## Centrosomal protein of 131 kDa (CEP131), Homo sapiens [Q9UPN4] (entries 1 to 273 of 546)

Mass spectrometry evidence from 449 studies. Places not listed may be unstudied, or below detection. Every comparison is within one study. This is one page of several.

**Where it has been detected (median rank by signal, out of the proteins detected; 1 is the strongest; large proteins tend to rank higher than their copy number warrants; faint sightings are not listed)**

• K029A cells: no. 110 of 6600 (1 study)
• bronchial epithelial cells: no. 220 of 3700 (1 study)
• seminal vesicle: no. 220 of 1800 (1 study)
• NCI-H929 cells: no. 920 of 8500 (1 study)
• liver spheroids: no. 810 of 5900 (1 study)
• dermal interstitial fluid: no. 420 of 1300 (1 study)
• embryoid bodies: no. 1100 of 7200 (1 study)
• D283 Med cells: no. 1300 of 9600 (1 study)
• BT-20 cells: no. 1200 of 8100 (1 study)
• SK-MEL-28 cells: no. 1400 of 11000 (1 study)
• COR-L24 cells: no. 1300 of 8500 (1 study)
• prostate: no. 730 of 2500 (1 study)
• MEL202 R625G-DEG cells: no. 1400 of 7900 (1 study)
• 1BR3-hTERT cells: no. 1400 of 7400 (1 study)
• RC-K8 cells: no. 1400 of 7800 (1 study)
• SNU-C5 cells (Homo sapiens with Escherichia coli): no. 1600 of 9100 (1 study)
• Ishikawa cells: no. 1400 of 6800 (1 study)
• placental villi: no. 940 of 3200 (1 study)
• SNU-C5 cells: no. 1500 of 8000 (1 study)
• testis: no. 1300 of 5700 (1 study)
• foreskin fibroblasts: no. 1600 of 7200 (1 study)
• KBM-7 cells: no. 1600 of 7500 (1 study)
• cancer cell lines: no. 1600 of 7300 (1 study)
• fibroblastic foci: no. 1000 of 2700 (1 study)
• hTERT RPE-1 cells: no. 1700 of 7800 (2 studies, 1600 to 1900)
• soleus muscle: no. 1500 of 5800 (1 study)
• SNU-423 cells: no. 1600 of 6600 (1 study)
• MOLT-4 cells: no. 1500 of 5600 (2 studies, 1000 to 1900)
• Hep3B2.1-7 cells: no. 1600 of 6600 (1 study)
• 451Lu cells: no. 1300 of 4000 (1 study)
• Mast97 cells: no. 1900 of 8700 (1 study)
• OCI-Ly1 cells: no. 1900 of 7900 (1 study)
• LNCaP AI cells: no. 1700 of 6700 (1 study)
• LS180 cells: no. 2300 of 11000 (1 study)
• MD55A3 cells: no. 1900 of 7700 (1 study)
• SW1990 cells: no. 1900 of 7000 (1 study)
• SeAx cells: no. 1300 of 3500 (1 study)
• MAST109 cells: no. 2100 of 8700 (1 study)
• JJN-3 cells: no. 2100 of 8400 (1 study)
• MDA-MB-468 cells: no. 1800 of 6200 (4 studies, 1700 to 2700)
• Kasumi-1 cells: no. 1700 of 5200 (2 studies, 1300 to 2100)
• MO3.13 cells: no. 960 of 1700 (1 study)
• placental villi (Homo sapiens with Zika virus): no. 1300 of 3200 (1 study)
• Ewing sarcoma cells: no. 2000 of 7300 (1 study)
• CHME3 cells: no. 1400 of 3800 (1 study)
• Mono-Mac-6 cells: no. 1800 of 6000 (1 study)
• blood platelets: no. 1400 of 3700 (2 studies, 800 to 2100)
• KM12L4a cells: no. 1800 of 5600 (1 study)
• MM6 cells: no. 1900 of 5900 (1 study)
• NB1 cells: no. 2300 of 8300 (2 studies, 1300 to 3200)
• GP2d cells: no. 2000 of 6200 (1 study)
• HUVEC-CS cells: no. 1900 of 5900 (1 study)
• nasal epithelium ALI culture: no. 1700 of 4300 (1 study)
• LS1034 cells: no. 2300 of 7900 (1 study)
• nasal epithelium ALI culture (Homo sapiens with Severe acute respiratory syndrome coronavirus 2): no. 1700 of 4300 (1 study)
• A549-ACE2 cells: no. 2100 of 6300 (1 study)
• A549-ACE2 cells (Homo sapiens with Severe acute respiratory syndrome coronavirus 2): no. 2100 of 6300 (1 study)
• mammary xenograft tumor (Homo sapiens with Mus musculus): no. 2400 of 8100 (1 study)
• HEK293T cells (Homo sapiens with Severe acute respiratory syndrome coronavirus 2): no. 1900 of 5200 (1 study)
• TIG-3 cells: no. 2200 of 6700 (1 study)
• hCMEC/D3 cells: no. 2000 of 5500 (2 studies, 84 to 4000)
• BT-549 cells: no. 2300 of 7200 (2 studies, 1500 to 3200)
• 22Rv1 cells: no. 2200 of 6000 (3 studies, 2200 to 3800)
• fibroblasts (Homo sapiens with Murine respirovirus): no. 2400 of 7300 (1 study)
• renal proximal tubular epithelial cells (Homo sapiens with BK polyomavirus): no. 2500 of 7500 (1 study)
• SaOS-2 cells: no. 2400 of 7000 (1 study)
• HCCLM3 cells: no. 2200 of 5800 (1 study)
• MCF7 and T47D cells: no. 2500 of 7400 (1 study)
• renal proximal tubular epithelial cells: no. 2500 of 7500 (1 study)
• HMC3 cells: no. 2600 of 8100 (2 studies, 1600 to 3700)
• ovarian clear cell carcinoma cells: no. 2300 of 6100 (1 study)
• colorectal cancer organoids: no. 2400 of 6200 (1 study)
• KCNR cells: no. 2800 of 8700 (1 study)
• CaOV3 cells: no. 2100 of 5000 (1 study)
• HFFF2 cells (Homo sapiens with Human betaherpesvirus 5): no. 2500 of 6800 (1 study)
• RKO cells: no. 2500 of 7000 (3 studies, 1600 to 2700)
• Jurkat cells: no. 2600 of 7500 (8 studies, middle half 2200 to 3500)
• 1321N1 cells: no. 3200 of 11000 (1 study)
• TEX cells: no. 2600 of 6800 (1 study)
• KM12 cells: no. 2300 of 5500 (2 studies, 2200 to 2500)
• T24 cells: no. 2800 of 7700 (2 studies, 2300 to 3200)
• placenta: no. 1600 of 2500 (1 study)
• SH-SY5Y cells: no. 2900 of 8400 (9 studies, middle half 2500 to 4200)
• skeletal muscle fibers: no. 1600 of 2400 (1 study)
• T-ALL cells: no. 2800 of 7500 (1 study)
• mesenchymal stem cells: no. 2700 of 6900 (2 studies, 2100 to 3300)
• urothelial cells (Homo sapiens with BK polyomavirus): no. 2800 of 7500 (1 study)
• ABC-1 cells: no. 1900 of 3300 (1 study)
• urothelial cells: no. 2800 of 7500 (1 study)
• colon cancer cells: no. 2500 of 6100 (1 study)
• DLD-1 cells: no. 2900 of 7800 (4 studies, 1600 to 4100)
• SU.86.86 cells: no. 2900 of 7900 (1 study)
• heart left ventricle: no. 1600 of 2500 (1 study)
• PANC-1 cells: no. 3000 of 8200 (2 studies, 2100 to 3800)
• embryonic stem cells: no. 2800 of 7200 (5 studies, 2000 to 5000)
• fibroblasts: no. 2700 of 6800 (3 studies, 2500 to 3600)
• HL-60 cells: no. 2500 of 5800 (2 studies, 1700 to 3300)
• HPAC cells: no. 2600 of 6100 (1 study)
• HEK293A cells: no. 2200 of 4400 (1 study)
• platelets: no. 2000 of 3600 (2 studies, 1600 to 2400)
• A549 cells (Homo sapiens with Influenza A virus): no. 3100 of 8600 (1 study)
• glioblastoma cells: no. 2900 of 7200 (1 study)
• pericytes (Homo sapiens with Severe acute respiratory syndrome coronavirus 2): no. 2700 of 6500 (1 study)
• Hs 578T cells: no. 2500 of 5500 (1 study)
• TT cells: no. 3100 of 8100 (1 study)
• DU145 cells: no. 2700 of 6200 (2 studies, 1600 to 3800)
• SEM cells: no. 3100 of 8100 (1 study)
• U2OS cells: no. 2800 of 6700 (9 studies, middle half 2400 to 2900)
• A549 cells (Homo sapiens with Simian adenovirus Y25 with Severe acute respiratory syndrome coronavirus 2): no. 2800 of 6400 (1 study)
• Ewing sarcoma xenograft tumors (Homo sapiens with Mus musculus): no. 2600 of 5600 (1 study)
• HFFF-TERT fibroblasts (Homo sapiens with Human betaherpesvirus 5): no. 2900 of 7000 (2 studies, 2300 to 3500)
• KYSE-270 cells: no. 3100 of 8300 (1 study)
• PLB-985 cells: no. 2700 of 5900 (1 study)
• induced pluripotent stem cells: no. 3100 of 7700 (12 studies, middle half 2100 to 4200)
• small airway: no. 1800 of 2600 (1 study)
• HepG2 cells: no. 3100 of 7400 (12 studies, middle half 2600 to 3700)
• MCF7 cells: no. 2900 of 6700 (10 studies, middle half 2600 to 3500)
• pericytes (Homo sapiens with Human immunodeficiency virus 1 with Severe acute respiratory syndrome coronavirus 2): no. 2900 of 6500 (1 study)
• UT-7 cells: no. 2700 of 5900 (1 study)
• HaCaT cells (Homo sapiens with Human alphaherpesvirus 1): no. 2700 of 5800 (1 study)
• HT-29 cells: no. 3300 of 8300 (4 studies, 990 to 4700)
• LPS141 cells: no. 3300 of 8200 (1 study)
• Flp-In T-REx 293 cells: no. 3300 of 8300 (1 study)
• induced neurons: no. 3200 of 7800 (2 studies, 2500 to 3900)
• bone marrow mesenchymal stem cells: no. 3000 of 7100 (1 study)
• SUM159PT cells: no. 3100 of 7200 (1 study)
• HT-1080 cells: no. 3400 of 8500 (2 studies, 2800 to 3900)
• osteosarcoma cells: no. 3100 of 7100 (1 study)
• neural stem cells: no. 3300 of 8400 (2 studies, 2100 to 4500)
• A-498 cells: no. 3200 of 7400 (1 study)
• SW480 cells: no. 3100 of 6900 (7 studies, 1800 to 4700)
• HEK293 cells: no. 3100 of 7100 (23 studies, middle half 2500 to 4000)
• HAP1 cells: no. 3100 of 7200 (6 studies, 2600 to 4200)
• tonsil: no. 2600 of 5000 (1 study)
• Calu-3 cells: no. 3200 of 7400 (1 study)
• SNU-387 cells: no. 3000 of 6300 (2 studies, 2000 to 4000)
• skin fibroblasts: no. 3100 of 6700 (2 studies, 3100 to 3200)
• fibroblasts (Homo sapiens with Human betaherpesvirus 5): no. 3100 of 6900 (1 study)
• QBI-293 cells: no. 3200 of 7000 (1 study)
• metastatic pancreatic ductal adenocarcinoma tumor: no. 3200 of 7000 (1 study)
• MDA-MB-231 cells: no. 3200 of 6800 (10 studies, middle half 1700 to 3600)
• HCT116 cells: no. 3200 of 6700 (16 studies, middle half 2500 to 3500)
• A549 cells: no. 3200 of 6900 (13 studies, middle half 2800 to 3700)
• osteoblasts: no. 3200 of 7100 (1 study)
• prostate cancer cells: no. 3800 of 9600 (1 study)
• A549-hACE2 cells (Homo sapiens with Severe acute respiratory syndrome coronavirus 2): no. 3200 of 6700 (1 study)
• tumor: no. 3100 of 6200 (1 study)
• HaCaT cells: no. 3400 of 7700 (2 studies, 2700 to 4100)
• astrocytes (Homo sapiens with Severe acute respiratory syndrome coronavirus 2): no. 2900 of 5600 (1 study)
• MFM223 and MDA-MB-231 cells: no. 3300 of 6900 (1 study)
• iPSC-derived midbrain progenitor cells: no. 3200 of 6700 (1 study)
• JeKo-1 cells: no. 2900 of 5500 (1 study)
• BeWo b30 cells: no. 2500 of 4000 (1 study)
• SK-N-SH cells (Homo sapiens with Severe acute respiratory syndrome coronavirus 2): no. 2700 of 4600 (1 study)
• T47D cells: no. 3100 of 6200 (2 studies, 2500 to 3800)
• glioma stem cells: no. 3700 of 8500 (2 studies, 3200 to 4200)
• SK-BR-3 cells: no. 3000 of 5700 (2 studies, 2400 to 3600)
• giant cell tumor of bone cells: no. 3400 of 7000 (1 study)
• A375 cells: no. 3500 of 7400 (4 studies, 2300 to 4600)
• RPE1 cells: no. 2600 of 4200 (2 studies, 1400 to 3800)
• T-REx-293 cells: no. 3800 of 8900 (1 study)
• LS174T cells: no. 3100 of 6000 (1 study)
• A549-hACE2 cells: no. 3300 of 6700 (1 study)
• pericytes: no. 3300 of 6500 (1 study)
• stem cell-derived cerebral organoids: no. 3100 of 5600 (1 study)
• LX-2 cells: no. 3500 of 7300 (2 studies, 2100 to 4900)
• neural progenitor cells: no. 3600 of 7500 (2 studies, 2600 to 4500)
• THP-1 cells: no. 3200 of 6100 (7 studies, 2100 to 4000)
• right atrium: no. 3000 of 5200 (1 study)
• trophectoderm-like cells: no. 3800 of 8600 (1 study)
• peripheral blood mononuclear cells: no. 3300 of 6300 (1 study)
• SKOV3-IP1 cells: no. 3300 of 6300 (1 study)
• OCI-AML5 cells: no. 3200 of 5900 (1 study)
• Caco-2 cells: no. 3600 of 7400 (1 study)
• AsPC-1 cells: no. 3400 of 6700 (1 study)
• Huh7 cells (Homo sapiens with MERS coronavirus): no. 3500 of 6900 (1 study)
• MM.1S cells: no. 3500 of 6800 (5 studies, 970 to 4600)
• U251 cells: no. 3400 of 6600 (2 studies, 2700 to 4200)
• N/TERT-1 keratinocytes: no. 3500 of 6900 (1 study)
• VL-17A cells: no. 3300 of 6100 (1 study)
• SD-1 cells: no. 3200 of 5700 (1 study)
• iPSC-derived microglia: no. 3400 of 6500 (1 study)
• H1299 cells: no. 3700 of 7500 (2 studies, 2200 to 5100)
• A549 cells (Homo sapiens with Influenza B virus): no. 3100 of 5300 (1 study)
• OCI-AML2 cells: no. 3300 of 6100 (1 study)
• 293T cells: no. 3700 of 7600 (1 study)
• A549 cells (Homo sapiens with Human adenovirus C serotype 5): no. 3200 of 5600 (1 study)
• OCI-AML3 cells: no. 3400 of 6000 (1 study)
• iPSC-derived neuronal cells: no. 3800 of 7600 (1 study)
• HFFF2 cells: no. 3600 of 6700 (1 study)
• OVCAR-3 cells: no. 4100 of 8700 (2 studies, 3000 to 5100)
• HEK293T cells: no. 3700 of 7300 (15 studies, middle half 2200 to 4600)
• Calu-3 cells (Homo sapiens with Severe acute respiratory syndrome coronavirus 2): no. 3800 of 7400 (2 studies, 3500 to 4000)
• 293T cells (Homo sapiens with Severe acute respiratory syndrome coronavirus 2): no. 3800 of 7600 (1 study)
• CD34+ hematopoietic stem/progenitor cells: no. 3700 of 7000 (1 study)
• fibroblasts (Homo sapiens with human cytomegalovirus): no. 3600 of 6600 (1 study)
• Merkel cell carcinoma xenograft tumor (Homo sapiens with Mus musculus): no. 4600 of 11000 (1 study)
• hESC-derived organoids: no. 3800 of 7200 (1 study)
• SK-OV-3 cells: no. 3100 of 4800 (1 study)
• EBC-1 cells: no. 3700 of 7100 (1 study)
• iPSC-derived astrocytes (Homo sapiens with JC polyomavirus): no. 3900 of 7600 (1 study)
• BLM cells: no. 3900 of 7700 (1 study)
• Ramos cells: no. 3700 of 6700 (2 studies, 3400 to 3900)
• Huh7 cells (Homo sapiens with Severe acute respiratory syndrome coronavirus 2): no. 3500 of 5900 (2 studies, 2600 to 4300)
• VCaP cells: no. 3800 of 7100 (1 study)
• pancreatic neuroendocrine neoplasm: no. 3800 of 7000 (1 study)
• ARPE-19 cells: no. 4100 of 8300 (1 study)
• BT-474 cells: no. 4100 of 8000 (2 studies, 3800 to 4300)
• MRC-5 cells (Homo sapiens with Simian adenovirus Y25 with Severe acute respiratory syndrome coronavirus 2): no. 3500 of 5900 (1 study)
• cultured breast cell line: no. 3800 of 6900 (1 study)
• colon organoids: no. 4000 of 7500 (1 study)
• Huh1 cells: no. 3500 of 5900 (2 studies, 2600 to 4400)
• MIA PaCa-2 cells: no. 3700 of 6500 (4 studies, 2100 to 5400)
• astrocytes (Homo sapiens with Human immunodeficiency virus 1 with Severe acute respiratory syndrome coronavirus 2): no. 3400 of 5600 (1 study)
• luminal progenitor cells: no. 3500 of 5800 (1 study)
• HepAD38 cells: no. 3100 of 4400 (1 study)
• MRC-5 cells: no. 3600 of 5900 (1 study)
• THP-1 macrophages (Homo sapiens with Vaccinia virus): no. 4000 of 7200 (1 study)
• RS4;11 cells: no. 3600 of 5800 (1 study)
• WM239A cells: no. 4000 of 7200 (1 study)
• KG-1 cells: no. 3600 of 6000 (1 study)
• iPSC-derived cardiomyocytes: no. 4900 of 11000 (1 study)
• gastric cancer cell lines: no. 4100 of 7500 (1 study)
• kidney: no. 3800 of 6400 (1 study)
• valve interstitial cells: no. 4100 of 7600 (1 study)
• Huh7 cells: no. 4200 of 7900 (6 studies, 3100 to 6800)
• THP-1 macrophages: no. 3800 of 6300 (2 studies, 3700 to 3800)
• EOL-1 cells: no. 3600 of 5900 (1 study)
• mesangial cells: no. 4000 of 6800 (1 study)
• Caco-2 cells (Homo sapiens with Severe acute respiratory syndrome coronavirus 2): no. 3500 of 5200 (3 studies, 2700 to 3600)
• pancreas: no. 3800 of 6400 (1 study)
• transplanted colon organoids: no. 4000 of 6700 (1 study)
• U1 cells (Homo sapiens with Human immunodeficiency virus 1): no. 3900 of 6400 (1 study)
• DAOY cells: no. 4000 of 7000 (1 study)
• A431 cells: no. 4300 of 8000 (2 studies, 4000 to 4700)
• melanoma cells: no. 4200 of 7400 (1 study)
• MV4-11 cells: no. 4000 of 6700 (4 studies, 2300 to 4500)
• OECM-1 cells: no. 4000 of 6700 (1 study)
• HFFF-TERT fibroblasts (Homo sapiens with human cytomegalovirus): no. 4200 of 7300 (1 study)
• SIG-M5 cells: no. 3700 of 5800 (1 study)
• SW620 cells: no. 4000 of 6800 (3 studies, 3500 to 4500)
• retinal pigment epithelium: no. 4200 of 7100 (1 study)
• PL-21 cells: no. 3700 of 5700 (1 study)
• OE33 cells: no. 3700 of 5500 (1 study)
• cerebral organoids: no. 4100 of 6900 (2 studies, 3200 to 5000)
• K562 cells: no. 4200 of 7300 (11 studies, middle half 3600 to 4400)
• U-937 cells: no. 4000 of 6400 (3 studies, 2500 to 4100)
• HUVEC: no. 4400 of 7900 (2 studies, 4100 to 4700)
• ME-1 cells: no. 3800 of 5800 (1 study)
• HFFF-TERT fibroblasts (Homo sapiens with Vaccinia virus): no. 4200 of 6900 (2 studies, 4000 to 4300)
• BJ-5ta cells: no. 4000 of 6400 (1 study)
• MCF10A cells: no. 4600 of 8400 (2 studies, 4300 to 4900)
• MDA-MB-231-LM2 cells: no. 3800 of 5600 (1 study)
• lymphoma cell lines: no. 4800 of 9100 (1 study)
• LNCaP cells: no. 4000 of 6300 (4 studies, 2500 to 4900)
• GSC456 glioblastoma stem cells: no. 4200 of 7000 (1 study)
• ML-2 cells: no. 3900 of 5800 (1 study)
• SK-N-BE(2) cells: no. 4500 of 7600 (1 study)
• HEK293 Flp-In cells: no. 4800 of 8400 (1 study)
• CD4+ T cells: no. 4600 of 7700 (2 studies, 4200 to 4900)
• H441 cells: no. 4600 of 7700 (2 studies, 4500 to 4700)
• kidney tubular epithelial cells: no. 5000 of 9200 (1 study)
• ovarian tumor: no. 5000 of 8900 (1 study)
• lentoid bodies: no. 4900 of 8700 (1 study)
• EA.hy926 cells: no. 4700 of 7900 (2 studies, 4200 to 5100)
• JHOC-5 cells: no. 4400 of 6900 (2 studies, 3500 to 5300)
• NCI-H1975 cells: no. 4700 of 7900 (1 study)
• KG-1a cells: no. 4200 of 6000 (1 study)
• choroid plexus organoids: no. 4300 of 6300 (1 study)
• NCI-H2030 cells: no. 4800 of 7900 (1 study)
• colon goblet cells: no. 4400 of 6800 (1 study)
• pancreatic cancer cells: no. 4300 of 6300 (1 study)
• NCI-H660 cells: no. 5300 of 9500 (1 study)